Tb927.5.970 (class I transcription factor A, subunit 6), Trypanosoma brucei

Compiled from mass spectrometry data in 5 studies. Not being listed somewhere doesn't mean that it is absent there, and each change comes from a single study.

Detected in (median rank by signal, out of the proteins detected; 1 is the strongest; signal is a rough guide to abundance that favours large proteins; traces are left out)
- cultured cells [#2200 of 3700 (3 studies, 2000 to 2600)]
- bloodstream form [#2600 of 3900 (1 study)]

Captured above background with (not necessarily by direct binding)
- anti-GFP pull-downs from procyclic-form Trypanosoma brucei brucei cells; eYFP-MVP1 pull-down vs untagged parental control, Brij-36 low salt: 2.3× (n=3)